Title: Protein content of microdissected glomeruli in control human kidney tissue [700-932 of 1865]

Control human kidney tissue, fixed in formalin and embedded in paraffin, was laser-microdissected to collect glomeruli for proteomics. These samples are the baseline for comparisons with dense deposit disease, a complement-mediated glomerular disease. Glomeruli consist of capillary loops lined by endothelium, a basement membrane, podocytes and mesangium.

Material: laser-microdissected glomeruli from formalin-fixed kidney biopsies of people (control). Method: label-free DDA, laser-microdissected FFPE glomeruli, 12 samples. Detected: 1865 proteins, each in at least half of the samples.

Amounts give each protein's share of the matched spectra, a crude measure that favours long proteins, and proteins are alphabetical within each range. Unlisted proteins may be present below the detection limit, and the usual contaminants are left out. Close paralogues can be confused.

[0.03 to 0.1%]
• AQP1
• CDH13
• COX4I1
• DDX5
• GPX1
• LIN7B/LIN7C
• RBM3
• RPS16
• RPS17
• TXNDC5

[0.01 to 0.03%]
• ABI1/ABI2
• ACADM
• ACLY
• ACTG1
• AHSG
• AIF1L
• AK2
• AKR1B1
• AKR1C4/AKR1C3
• AKR7A2
• ALAD
• ANP32CP/ANP32D/ANP32A
• AP3B1/AP3B2
• APMAP
• APOA2
• APRT
• ARF4
• ARL6IP5
• ARL8B
• ASAH1
• ATP2B4
• B2M
• BDH2
• BST1
• C4B
• C6
• C8A
• CALU
• CD59
• CD81
• CDC37
• CFHR1
• CFHR5
• COL1A2
• COPB1
• COPB2
• CORO6/CORO1C
• COX5A
• CPNE1
• CRK
• CRYL1
• CUTA
• CYCS
• DBI
• DDTL/DDT
• DHX15
• DPP4
• EEA1
• EFNB2/EFNB1
• EIF2S1
• EIF3A
• EIF3CL/EIF3C
• EIF4A2
• EIF4A3
• ELAVL1
• EML4
• ENDOD1
• EPN1
• EPRS1
• ERH
• ESYT2
• EVA1B
• EXOC3L2
• FABP1
• FABP5P3/FABP5
• FAH
• FIS1
• FKBP1A/FKBP1C
• FTCD
• FUS
• GALK1
• GAS2
• GGT5
• GIMAP6/GIMAP4
• GLOD4
• GMFB
• GNAQ
• GOLIM4
• GPD1L
• GRB2
• GSR
• GSS
• GSTM1/GSTM4
• H2AX
• H2AZ1/H2AZ2
• H2BK1/H2BC12/H2BC5/…
• HEBP1
• HIBADH
• HNRNPDL
• HNRNPF
• HNRNPH2
• HRG
• HSPE1
• IDH3A
• IGHG2
• IGLC7/IGLC6/IGLC2/…
• ITGB3
• ITIH1
• ITIH4
• JCHAIN
• KARS1
• KHDRBS1/KHDRBS2
• KLC1/KLC4
• KRT19
• LIMD2/LIMA1
• LIMS1
• LMNB1
• LRRC47
• MAL2
• MAOB
• MAPT
• MIF
• MT-CO2
• MTDH
• MYH14
• NAP1L4
• NIT2
• NNT
• NRIP2
• NSFL1C
• ORM1
• OSTF1
• PA2G4
• PAFAH1B1
• PAWR/PPP1R9A
• PBLD
• PDCD6
• PDHA1/PDHA2
• PEA15
• PGRMC1
• PLCD1
• PLIN3
• PLPP3
• PMP2/FABP4
• PNP
• PPA1
• PPP1R7
• PSMA2
• PSMA5
• PSMA6
• PSMB3
• PSMB4
• PSMC1
• PSMC2
• PSMC3
• PSMC4
• PSMC6
• PSMD1
• PSMD11
• PXN
• PYGL
• QDPR
• QPRT
• RAB10
• RAB1C/RAB1B
• RALA
• RASIP1
• RBM14
• RBP4
• REEP5
• RIDA
• RIPOR1
• RPL10/RPL10L
• RPL11
• RPL13A/RPL13AP3
• RPL17
• RPL18A
• RPL23A
• RPL24
• RPL27
• RPL5
• RPN2
• RPS13
• RPS14
• RPS18
• RPS20
• RPS21
• RPS23
• RPS25
• RPS5
• RTRAF
• RUVBL1
• S100A10
• S100A4
• SAE1
• SARNP
• SARS1
• SBSPON
• SEC22B
• SEC23A
• SEPTIN8
• SERBP1
• SERPINA3
• SERPING1
• SH3BGRL
• SH3GLB1
• SLC25A3
• SNCA/SNCB
• SNRNP70
• SNRPD2
• SNX3
• SRGAP2/SRGAP2C/SRGAP2B/…
• SRI
• SRSF7
• STAT3
• STX7
• SULT1A3/SULT1A4/SULT1A1/…
• SYNCRIP
• TARDBP
• TBCA
• THSD7A
• TUBA4A
• TWF1
• TYRO3
• U2AF2
• UBE2L5/UBE2L3
• UGGT1
• UGP2
• VAPA
• VASN
• VPS26A
• VWF
• XPO1